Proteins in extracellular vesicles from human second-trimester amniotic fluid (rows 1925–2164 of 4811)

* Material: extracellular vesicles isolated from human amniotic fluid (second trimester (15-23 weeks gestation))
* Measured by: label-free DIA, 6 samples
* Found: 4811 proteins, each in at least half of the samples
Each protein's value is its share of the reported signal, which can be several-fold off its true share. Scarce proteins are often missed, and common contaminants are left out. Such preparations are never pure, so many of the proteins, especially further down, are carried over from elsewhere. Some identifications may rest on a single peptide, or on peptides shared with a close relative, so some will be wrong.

| gene | name | share (ppm) | seen in | annotated in |
| --- | --- | --- | --- | --- |
| UBE2I | SUMO-conjugating enzyme UBC9 | 19 | 6/6 | nucleus and cytoplasm |
| DUOX1 | Dual oxidase 1 | 19 | 6/6 | apical cell membrane |
| CC2D1A | Coiled-coil and C2 domain-containing protein 1A | 19 | 6/6 | cytoplasm and nucleus |
| SPG21 | Maspardin | 19 | 6/6 | cytoplasm and cytosol |
| EFR3A | Protein EFR3 homolog A | 19 | 6/6 | cell membrane and cytoplasm |
| CLDN18 | Claudin-18 | 19 | 6/6 | cell junction and tight junction |
| DIP2A | Disco-interacting protein 2 homolog A | 19 | 6/6 | cell membrane and mitochondrion |
| PPP3CA | Protein phosphatase 3 catalytic subunit alpha | 19 | 6/6 | cytoplasm and cell membrane |
| CNDP1 | Beta-Ala-His dipeptidase | 19 | 6/6 | secreted |
| YARS1 | Tyrosine--tRNA ligase, cytoplasmic | 19 | 6/6 | cytoplasm and nucleus |
| STIP1 | Stress-induced-phosphoprotein 1 | 19 | 6/6 | cytoplasm and nucleus |
| NAP1L1 | Nucleosome assembly protein 1-like 1 | 19 | 6/6 | nucleus and melanosome |
| RPL31 | Large ribosomal subunit protein eL31 | 19 | 6/6 | cytoplasm |
| MMP11 | Stromelysin-3 | 19 | 6/6 | secreted and extracellular space |
| B4GAT1 | Beta-1,4-glucuronyltransferase 1 | 19 | 6/6 | Golgi |
| CANT1 | Soluble calcium-activated nucleotidase 1 | 19 | 6/6 | endoplasmic reticulum and Golgi |
| PRPF19 | Pre-mRNA-processing factor 19 | 19 | 6/6 | nucleus and nucleoplasm |
| IPO7 | Importin-7 | 19 | 6/6 | cytoplasm and nucleus |
| CLDN23 | Claudin-23 | 19 | 6/6 | cell junction and tight junction |
| GOT1 | Aspartate aminotransferase, cytoplasmic | 19 | 6/6 | cytoplasm |
| ABCA1 | Phospholipid-transporting ATPase ABCA1 | 19 | 6/6 | cell membrane and endosome |
| CETP | Cholesteryl ester transfer protein | 19 | 6/6 | secreted |
| CDC42BPB | Serine/threonine-protein kinase MRCK beta | 19 | 6/6 | cytoplasm and cell membrane |
| UBE2L3 | Ubiquitin-conjugating enzyme E2 L3 | 19 | 6/6 | nucleus and cytoplasm |
| DNAJB1 | DnaJ homolog subfamily B member 1 | 19 | 6/6 | cytoplasm and nucleus |
| ME1 | NADP-dependent malic enzyme | 19 | 6/6 | cytoplasm |
| PTPRS | Receptor-type tyrosine-protein phosphatase S | 19 | 6/6 | cell membrane and cell projection |
| KALRN | Kalirin | 19 | 6/6 | cytoplasm and cytoskeleton |
| CTSV | Cathepsin L2 | 19 | 6/6 | lysosome |
| SYNCRIP | Heterogeneous nuclear ribonucleoprotein Q | 19 | 6/6 | cytoplasm and microsome |
| CRLF1 | Cytokine receptor-like factor 1 | 19 | 6/6 | secreted |
| FCSK | L-fucose kinase | 19 | 6/6 |  |
| TMEM45B | Transmembrane protein 45B | 19 | 6/6 | endosome membrane and lysosome |
| GPS1 | COP9 signalosome complex subunit 1 | 19 | 6/6 | cytoplasm and nucleus |
| TWF1 | Twinfilin-1 | 19 | 6/6 | cytoplasm and cytoskeleton |
| RAD23B | UV excision repair protein RAD23 homolog B | 19 | 6/6 | nucleus and cytoplasm |
| STRAP | Serine-threonine kinase receptor-associated protein | 19 | 6/6 | cytoplasm and nucleus |
| MRC1 | Macrophage mannose receptor 1 | 19 | 6/6 | endosome membrane and cell membrane |
| ELOC | Elongin-C | 19 | 6/6 | nucleus |
| IFNAR1 | Interferon alpha/beta receptor 1 | 19 | 6/6 | cell membrane and late endosome |
| PABPN1 | Polyadenylate-binding protein 2 | 19 | 5/6 | nucleus and cytoplasm |
| SLC7A2 | Cationic amino acid transporter 2 | 19 | 6/6 | cell membrane |
| RANBP1 | Ran-specific GTPase-activating protein | 19 | 6/6 |  |
| NUDT14 | Uridine diphosphate glucose pyrophosphatase NUDT14 | 19 | 6/6 | cytoplasm |
| NCCRP1 | F-box only protein 50 | 19 | 6/6 | cytoplasm |
| SNF8 | Vacuolar-sorting protein SNF8 | 19 | 6/6 | cytoplasm and endosome membrane |
| RPS14 | Small ribosomal subunit protein uS11 | 19 | 6/6 | cytoplasm and nucleus |
| EIF4A3 | Eukaryotic initiation factor 4A-III | 19 | 6/6 | nucleus and cytoplasm |
| ABHD17C | Alpha/beta hydrolase domain-containing protein 17C | 19 | 6/6 | recycling endosome membrane and cell projection |
| HSPE1 | 10 kDa heat shock protein, mitochondrial | 19 | 6/6 | mitochondrion |
| RPS15 | Small ribosomal subunit protein uS19 | 19 | 6/6 | cytoplasm |
| FCN3 | Ficolin-3 | 19 | 6/6 | secreted |
| RAB29 | Ras-related protein Rab-7L1 | 19 | 6/6 | cell membrane and cytoplasm |
| ITPA | Inosine triphosphate pyrophosphatase | 19 | 6/6 | cytoplasm |
| CHMP4A | Charged multivesicular body protein 4a | 18 | 6/6 | cytoplasmic vesicle membrane and late endosome membrane |
| PITPNB | Phosphatidylinositol transfer protein beta isoform | 18 | 6/6 | Golgi and endoplasmic reticulum |
| SAT2 | Thialysine N-epsilon-acetyltransferase | 18 | 5/6 | cytoplasm |
| ZC3HAV1 | Zinc finger CCCH-type antiviral protein 1 | 18 | 6/6 | cytoplasm and nucleus |
| ATG3 | Ubiquitin-like-conjugating enzyme ATG3 | 18 | 6/6 | cytoplasm |
| PLXNB2 | Plexin-B2 | 18 | 6/6 | cell membrane |
| AHCYL2 | Adenosylhomocysteinase 3 | 18 | 6/6 | cytoplasm and microsome |
| PODN | Podocan | 18 | 6/6 | secreted and extracellular space |
| NNMT | Nicotinamide N-methyltransferase | 18 | 6/6 | cytoplasm |
| VDAC1 | Non-selective voltage-gated ion channel VDAC1 | 18 | 6/6 | mitochondrion and cell membrane |
| HAL | Histidine ammonia-lyase | 18 | 6/6 |  |
| PCBD1 | Pterin-4-alpha-carbinolamine dehydratase | 18 | 6/6 | cytoplasm and nucleus |
| AP3M1 | AP-3 complex subunit mu-1 | 18 | 6/6 | Golgi and cytoplasmic vesicle membrane |
| TPM3 | Tropomyosin alpha-3 chain | 18 | 6/6 | cytoplasm and cytoskeleton |
| PLD1 | Phospholipase D1 | 18 | 6/6 | cytoplasm and perinuclear region |
| SEC23A | Protein transport protein Sec23A | 18 | 6/6 | cytoplasmic vesicle and copii-coated vesicle membrane |
| CLDN15 | Claudin-15 | 18 | 6/6 | cell junction and tight junction |
| FARSA | Phenylalanine--tRNA ligase alpha subunit | 18 | 6/6 | cytoplasm |
| ADISSP | Adipose-secreted signaling protein | 18 | 3/6 | secreted |
| GGCT | Gamma-glutamylcyclotransferase | 18 | 6/6 |  |
| UPK1A | Uroplakin-1a | 18 | 6/6 | membrane |
| IFI44L | Interferon-induced protein 44-like | 18 | 4/6 | cytoplasm |
| WASL | Actin nucleation-promoting factor WASL | 18 | 6/6 | cytoplasm and cytoskeleton |
| SPTA1 | Spectrin alpha chain, erythrocytic 1 | 18 | 6/6 | cytoplasm and cytoskeleton |
| SF3B1 | Splicing factor 3B subunit 1 | 18 | 6/6 | nucleus |
| ZNFX1 | NFX1-type zinc finger-containing protein 1 | 18 | 6/6 | mitochondrion and cytoplasm |
| TSPAN9 | Tetraspanin-9 | 18 | 6/6 | membrane |
| UBE2V2 | Ubiquitin-conjugating enzyme E2 variant 2 | 18 | 6/6 |  |
| PRRT1B | Proline rich transmembrane protein 1B | 18 | 6/6 | membrane |
| CORO1C | Coronin-1C | 18 | 6/6 | cell membrane and cell projection |
| PRKACB | cAMP-dependent protein kinase catalytic subunit beta | 18 | 6/6 | cytoplasm and cell membrane |
| RICTOR | Rapamycin-insensitive companion of mTOR | 18 | 6/6 | cell membrane and endoplasmic reticulum |
| RAB32 | Ras-related protein Rab-32 | 18 | 6/6 | mitochondrion and cytoplasmic vesicle |
| SLC31A1 | High affinity copper uptake protein 1 | 18 | 6/6 | cell membrane and early endosome membrane |
| RTN4RL2 | Reticulon-4 receptor-like 2 | 18 | 6/6 | cell membrane and membrane raft |
| ARMT1 | Damage-control phosphatase ARMT1 | 18 | 6/6 |  |
| NPM1 | Nucleophosmin | 18 | 6/6 | nucleus and nucleolus |
| SKIC8 | Superkiller complex protein 8 | 18 | 6/6 | nucleus and cytoplasm |
| HNRNPA2B1 | Heterogeneous nuclear ribonucleoproteins A2/B1 | 18 | 6/6 | nucleus and nucleoplasm |
| PDGFC | Platelet-derived growth factor C | 18 | 6/6 | cytoplasm and cytosol |
| DYNC1LI1 | Cytoplasmic dynein 1 light intermediate chain 1 | 18 | 6/6 | cytoplasm and chromosome |
| FBLN7 | Fibulin-7 | 18 | 6/6 | secreted and extracellular space |
| EIF3D | Eukaryotic translation initiation factor 3 subunit D | 18 | 6/6 | cytoplasm |
| CLDN2 | Claudin-2 | 18 | 6/6 | cell junction and tight junction |
| SMAD5 | Mothers against decapentaplegic homolog 5 | 18 | 6/6 | cytoplasm and nucleus |
| NUDT16 | U8 snoRNA-decapping enzyme | 18 | 6/6 | nucleus and nucleoplasm |
| IMPA2 | Inositol monophosphatase 2 | 18 | 6/6 | cytoplasm |
| CFAP20 | Cilia- and flagella-associated protein 20 | 18 | 6/6 | nucleus and cytoplasm |
| NAXD | ATP-dependent (S)-NAD(P)H-hydrate dehydratase | 18 | 6/6 | mitochondrion |
| KARS1 | Lysine--tRNA ligase | 18 | 6/6 | cytoplasm and cytosol |
| MICAL1 | [F-actin]-monooxygenase MICAL1 | 18 | 6/6 | cytoplasm and cytoskeleton |
| UXS1 | UDP-glucuronic acid decarboxylase 1 | 18 | 6/6 | Golgi |
| CLC | Galectin-10 | 17 | 6/6 | cytoplasm and cytosol |
| SH3BGRL3 | SH3 domain-binding glutamic acid-rich-like protein 3 | 17 | 6/6 | cytoplasm and cytosol |
| WNT6 | Protein Wnt-6 | 17 | 6/6 | secreted and extracellular space |
| SAR1B | Small COPII coat GTPase SAR1B | 17 | 6/6 | endoplasmic reticulum and Golgi |
| ENPP6 | Glycerophosphocholine cholinephosphodiesterase ENPP6 | 17 | 6/6 | cell membrane |
| SEC13 | Protein SEC13 homolog | 17 | 6/6 | cytoplasmic vesicle and copii-coated vesicle membrane |
| ART4 | Ecto-ADP-ribosyltransferase 4 | 17 | 6/6 | cell membrane |
| STAMBP | STAM-binding protein | 17 | 6/6 | nucleus and membrane |
| RAB9A | Ras-related protein Rab-9A | 17 | 6/6 | cell membrane and endoplasmic reticulum |
| TRIP10 | Cdc42-interacting protein 4 | 17 | 6/6 | cytoplasm and cytoskeleton |
| PTPN6 | Tyrosine-protein phosphatase non-receptor type 6 | 17 | 6/6 | cytoplasm and nucleus |
| TUBB1 | Tubulin beta-1 chain | 17 | 4/6 | cytoplasm and cytoskeleton |
| UBXN6 | UBX domain-containing protein 6 | 17 | 6/6 | cytoplasm and cytosol |
| PDE9A | High affinity cGMP-specific 3',5'-cyclic phosphodiesterase 9A | 17 | 6/6 | cell projection and ruffle membrane |
| PANX2 | Pannexin-2 | 17 | 6/6 | cell membrane and Golgi |
| CBLN4 | Cerebellin-4 | 17 | 6/6 | secreted and synapse |
| RHPN2 | Rhophilin-2 | 17 | 6/6 | cytoplasm and perinuclear region |
| GLB1L | Beta-galactosidase-1-like protein | 17 | 6/6 | secreted |
| ARL8B | ADP-ribosylation factor-like protein 8B | 17 | 6/6 | late endosome membrane and lysosome |
| UPK3A | Uroplakin-3a | 17 | 6/6 | endoplasmic reticulum |
| TOM1L2 | TOM1-like protein 2 | 17 | 6/6 |  |
| CDK2 | Cyclin-dependent kinase 2 | 17 | 6/6 | cytoplasm and cytoskeleton |
| SLC30A10 | Calcium/manganese antiporter SLC30A10 | 17 | 6/6 | cell membrane and Golgi |
| FAM3D | Protein FAM3D | 17 | 6/6 | secreted |
| HS6ST1 | Heparan-sulfate 6-O-sulfotransferase 1 | 17 | 6/6 | membrane |
| CLDN7 | Claudin-7 | 17 | 6/6 | cell membrane and basolateral cell membrane |
| CBLIF | Cobalamin binding intrinsic factor | 17 | 6/6 | secreted |
| BPIFB3 | BPI fold-containing family B member 3 | 17 | 6/6 | secreted and cytoplasm |
| HNRNPUL2 | Heterogeneous nuclear ribonucleoprotein U-like protein 2 | 17 | 6/6 | nucleus |
| PCSK6 | Proprotein convertase subtilisin/kexin type 6 | 17 | 6/6 | secreted and endoplasmic reticulum |
| RO60 | RNA-binding protein RO60 | 17 | 6/6 | cytoplasm |
| ABR | Active breakpoint cluster region-related protein | 17 | 6/6 | cell projection and dendritic spine |
| RPS6KA3 | Ribosomal protein S6 kinase alpha-3 | 17 | 6/6 | nucleus and cytoplasm |
| OSTF1 | Osteoclast-stimulating factor 1 | 17 | 6/6 | cytoplasm |
| SELENOF | Selenoprotein F | 17 | 6/6 | endoplasmic reticulum |
| SRPX2 | Sushi repeat-containing protein SRPX2 | 17 | 6/6 | secreted and cytoplasm |
| AIFM1 | Apoptosis-inducing factor 1, mitochondrial | 17 | 6/6 | mitochondrion and cytoplasm |
| ZFAND2B | AN1-type zinc finger protein 2B | 17 | 6/6 | endoplasmic reticulum |
| TRAPPC3 | Trafficking protein particle complex subunit 3 | 17 | 6/6 | Golgi and endoplasmic reticulum |
| KLK10 | Kallikrein-10 | 17 | 6/6 | secreted |
| GMPPA | Mannose-1-phosphate guanylyltransferase regulatory subunit alpha | 17 | 6/6 | cytoplasm |
| HAVCR1 | Hepatitis A virus cellular receptor 1 | 17 | 6/6 | cell membrane |
| KIF13B | Kinesin-like protein KIF13B | 17 | 6/6 | cytoplasm and cytoskeleton |
| TJP1 | Tight junction protein 1 | 17 | 6/6 | cell membrane and cell junction |
| CSNK2A1 | Casein kinase II subunit alpha | 17 | 6/6 | nucleus |
| SNX17 | Sorting nexin-17 | 17 | 6/6 | cytoplasm and early endosome |
| HADHA | Trifunctional enzyme subunit alpha, mitochondrial | 17 | 6/6 | mitochondrion |
| MOB4 | MOB-like protein phocein | 17 | 6/6 | cytoplasm and perinuclear region |
| HLA-DRB1 | HLA class II histocompatibility antigen, DRB1 beta chain | 17 | 6/6 | cell membrane and endoplasmic reticulum |
| RBP5 | Retinol-binding protein 5 | 17 | 4/6 | cytoplasm |
| ITIH3 | Inter-alpha-trypsin inhibitor heavy chain H3 | 17 | 6/6 | secreted |
| RAB20 | Ras-related protein Rab-20 | 17 | 6/6 | Golgi and cytoplasmic vesicle |
| RP2 | Protein XRP2 | 17 | 6/6 | cell membrane and cell projection |
| LPP | Lipoma-preferred partner | 17 | 6/6 | nucleus and cytoplasm |
| RAB23 | Ras-related protein Rab-23 | 17 | 6/6 | cell membrane and cytoplasm |
| OLFML2A | Olfactomedin-like protein 2A | 17 | 6/6 | secreted |
| SLC25A3 | Solute carrier family 25 member 3 | 17 | 6/6 | mitochondrion |
| LAMTOR3 | Ragulator complex protein LAMTOR3 | 17 | 6/6 | late endosome membrane |
| RPL32 | Large ribosomal subunit protein eL32 | 17 | 6/6 | cytoplasm |
| TUBAL3 | Tubulin alpha chain-like 3 | 17 | 6/6 | cytoplasm and cytoskeleton |
| MPI | Mannose-6-phosphate isomerase | 17 | 6/6 | cytoplasm |
| BOLA2 | BolA-like protein 2 | 17 | 6/6 | cytoplasm and nucleus |
| TNPO1 | Transportin-1 | 17 | 6/6 | cytoplasm and nucleus |
| MLEC | Malectin | 17 | 6/6 | endoplasmic reticulum |
| C4orf33 | UPF0462 protein C4orf33 | 17 | 5/6 |  |
| EPHB4 | Ephrin type-B receptor 4 | 17 | 6/6 | cell membrane |
| ANP32B | Acidic leucine-rich nuclear phosphoprotein 32 family member B | 17 | 6/6 | nucleus and cytoplasm |
| VPS13C | Intermembrane lipid transfer protein VPS13C | 17 | 6/6 | mitochondrion and lipid droplet |
| MAT2A | S-adenosylmethionine synthase isoform type-2 | 17 | 6/6 |  |
| SF3B3 | Splicing factor 3B subunit 3 | 17 | 6/6 | nucleus |
| PSMD8 | 26S proteasome non-ATPase regulatory subunit 8 | 17 | 6/6 |  |
| DYNLRB1 | Dynein light chain roadblock-type 1 | 17 | 6/6 | cytoplasm and cytoskeleton |
| PIGK | GPI-anchor transamidase | 16 | 6/6 | endoplasmic reticulum |
| EXOC3 | Exocyst complex component 3 | 16 | 6/6 | cytoplasm and perinuclear region |
| NCMAP | Noncompact myelin-associated protein | 16 | 6/6 | cell membrane |
| TSN | Translin | 16 | 6/6 | cytoplasm and nucleus |
| ZDHHC1 | Palmitoyltransferase ZDHHC1 | 16 | 6/6 | endosome membrane and endoplasmic reticulum |
| TPT1 | Translationally-controlled tumor protein | 16 | 6/6 | cytoplasm |
| CSRP1 | Cysteine and glycine-rich protein 1 | 16 | 6/6 | nucleus |
| UNC5CL | UNC5C-like protein | 16 | 6/6 | membrane and cytoplasm |
| ADSS2 | Adenylosuccinate synthetase isozyme 2 | 16 | 6/6 | cytoplasm and mitochondrion |
| RPS28 | Small ribosomal subunit protein eS28 | 16 | 6/6 | cytoplasm and cytosol |
| FNTA | Protein farnesyltransferase/geranylgeranyltransferase type-1 subunit alpha | 16 | 6/6 |  |
| RPS12 | Small ribosomal subunit protein eS12 | 16 | 6/6 | cytoplasm and nucleus |
| UBE2D1 | Ubiquitin-conjugating enzyme E2 D1 | 16 | 6/6 | cytoplasm |
| LIFR | Leukemia inhibitory factor receptor | 16 | 5/6 | cell membrane and secreted |
| APPL1 | DCC-interacting protein 13-alpha | 16 | 6/6 | early endosome membrane and nucleus |
| PRPS1 | Ribose-phosphate pyrophosphokinase 1 | 16 | 6/6 |  |
| MASP1 | Mannan-binding lectin serine protease 1 | 16 | 6/6 | secreted |
| SKIC3 | Superkiller complex protein 3 | 16 | 6/6 | cytoplasm and nucleus |
| ARL1 | ADP-ribosylation factor-like protein 1 | 16 | 6/6 | Golgi and membrane |
| CARS1 | Cysteine--tRNA ligase, cytoplasmic | 16 | 6/6 | cytoplasm |
| GRTP1 | Growth hormone-regulated TBC protein 1 | 16 | 6/6 |  |
| CRTAC1 | Cartilage acidic protein 1 | 16 | 6/6 | secreted and extracellular space |
| CKMT1A | Creatine kinase U-type, mitochondrial | 16 | 6/6 | mitochondrion |
| DOCK9 | Dedicator of cytokinesis protein 9 | 16 | 6/6 | endomembrane system |
| MGLL | Monoglyceride lipase | 16 | 6/6 | cytoplasm and cytosol |
| CFHR1 | Complement factor H-related protein 1 | 16 | 6/6 | secreted |
| SNRPD1 | Small nuclear ribonucleoprotein Sm D1 | 16 | 6/6 | cytoplasm and cytosol |
| COPE | Coatomer subunit epsilon | 16 | 6/6 | cytoplasm and Golgi |
| GPA33 | Cell surface A33 antigen | 16 | 6/6 | membrane |
| ATP2B2 | Plasma membrane calcium-transporting ATPase 2 | 16 | 6/6 | cell membrane and synapse |
| BCAP31 | B-cell receptor-associated protein 31 | 16 | 6/6 | endoplasmic reticulum |
| ARSF | Arylsulfatase F | 16 | 3/6 | secreted |
| SLC34A2 | Sodium-dependent phosphate transport protein 2B | 16 | 6/6 | apical cell membrane |
| SLC22A3 | Solute carrier family 22 member 3 | 16 | 6/6 | cell membrane and apical cell membrane |
| WWP1 | NEDD4-like E3 ubiquitin-protein ligase WWP1 | 16 | 6/6 | cytoplasm and cell membrane |
| SHANK2 | SH3 and multiple ankyrin repeat domains protein 2 | 16 | 6/6 | apical cell membrane and cytoplasm |
| SPPL2B | Signal peptide peptidase-like 2B | 16 | 6/6 | cell membrane and Golgi |
| DUSP14 | Dual specificity protein phosphatase 14 | 16 | 6/6 |  |
| AGR2 | Anterior gradient protein 2 homolog | 16 | 6/6 | secreted and endoplasmic reticulum |
| ABCG5 | ATP-binding cassette sub-family G member 5 | 16 | 6/6 | cell membrane and apical cell membrane |
| LSM4 | U6 snRNA-associated Sm-like protein LSm4 | 16 | 6/6 | nucleus |
| ACAA2 | 3-ketoacyl-CoA thiolase, mitochondrial | 16 | 6/6 | mitochondrion |
| LRP5 | Low-density lipoprotein receptor-related protein 5 | 16 | 6/6 | membrane and endoplasmic reticulum |
| FREM1 | FRAS1-related extracellular matrix protein 1 | 16 | 6/6 | secreted and extracellular space |
| POFUT2 | GDP-fucose protein O-fucosyltransferase 2 | 16 | 6/6 | endoplasmic reticulum and Golgi |
| TFPI | Tissue factor pathway inhibitor | 16 | 6/6 | secreted and microsome membrane |
| LRBA | Lipopolysaccharide-responsive and beige-like anchor protein | 16 | 6/6 | cell membrane and endoplasmic reticulum |
| APEX1 | DNA repair nuclease/redox regulator APEX1 | 16 | 6/6 | nucleus and nucleolus |
| MEAK7 | MTOR-associated protein MEAK7 | 16 | 6/6 | membrane and cytoplasm |
| MMP7 | Matrilysin | 16 | 6/6 | secreted and extracellular space |
| RTCA | RNA 3'-terminal phosphate cyclase | 16 | 6/6 | nucleus and nucleoplasm |
| COL14A1 | Collagen alpha-1(XIV) chain | 16 | 6/6 | secreted and extracellular space |
| TM9SF3 | Transmembrane 9 superfamily member 3 | 16 | 6/6 | membrane |
| PRKAA1 | 5'-AMP-activated protein kinase catalytic subunit alpha-1 | 16 | 6/6 | cytoplasm and nucleus |
| PCBP2 | Poly(rC)-binding protein 2 | 16 | 6/6 | nucleus and cytoplasm |
| APH1A | Gamma-secretase subunit APH-1A | 16 | 6/6 | endoplasmic reticulum and Golgi |
| KLK12 | Kallikrein-12 | 16 | 5/6 | secreted |
| AMMECR1 | Nuclear protein AMMECR1 | 16 | 6/6 | nucleus |
| FABP5 | Fatty acid-binding protein 5 | 16 | 6/6 | cytoplasm and nucleus |
| ABCB5 | ATP-binding cassette sub-family B member 5 | 16 | 5/6 | cell membrane |
| ALOX15 | Polyunsaturated fatty acid lipoxygenase ALOX15 | 16 | 6/6 | cytoplasm and cytosol |
| DDRGK1 | DDRGK domain-containing protein 1 | 16 | 4/6 | endoplasmic reticulum |